Caenorhabditis elegans vesicle-fusing ATPase (vps-4)

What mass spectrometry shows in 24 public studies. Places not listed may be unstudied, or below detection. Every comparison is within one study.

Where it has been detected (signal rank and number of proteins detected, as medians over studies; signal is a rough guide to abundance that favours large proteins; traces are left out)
whole body | rank 960 of 5100 (5 studies, 790 to 1600)
young adult | rank 1000 of 5200 (2 studies, 930 to 1100)
embryo | rank 640 of 1900 (1 study)
whole animal | rank 990 of 4300 (5 studies, 390 to 1300)
whole organism | rank 1100 of 4100 (6 studies, 890 to 1300)
dauer larva | rank 1100 of 3100 (1 study)
larva | rank 1500 of 3300 (1 study)
gonad | rank 1600 of 2500 (1 study)

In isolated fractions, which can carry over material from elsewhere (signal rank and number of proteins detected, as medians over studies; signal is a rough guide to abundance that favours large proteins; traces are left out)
whole-animal lysate, insoluble fraction | rank 550 of 2700 (1 study)
whole animal, insoluble fraction | rank 980 of 3900 (1 study)
whole-animal lysate, soluble fraction | rank 1000 of 4000 (1 study)

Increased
single whole adult Caenorhabditis elegans worms | adult day 10 vs adult day 1 | 1.8x (n=10)
single whole adult Caenorhabditis elegans worms | adult day 5 vs adult day 1 | 2.2x (n=11)
insoluble protein aggregates from Caenorhabditis elegans | day 6 vs day 0, wild type | 2.2x (n=3)

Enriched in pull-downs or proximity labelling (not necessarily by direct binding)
antiserum co-immunoprecipitations from lysate of mixed-stage Caenorhabditis elegans worms | Sip1 pull-down vs pre-immune serum control, at 20 °C | 2.2x (n=3)
antiserum co-immunoprecipitations from lysate of mixed-stage Caenorhabditis elegans worms | Hsp16.2 pull-down vs pre-immune serum control, at 20 °C | 2.3x (n=3)
antiserum co-immunoprecipitations from lysate of mixed-stage Caenorhabditis elegans worms | Sip1 pull-down vs pre-immune serum control, at 37 °C | 2.9x (n=3)
antiserum co-immunoprecipitations from lysate of mixed-stage Caenorhabditis elegans worms | Hsp16.2 pull-down vs pre-immune serum control, at 37 °C | 3.4x (n=3)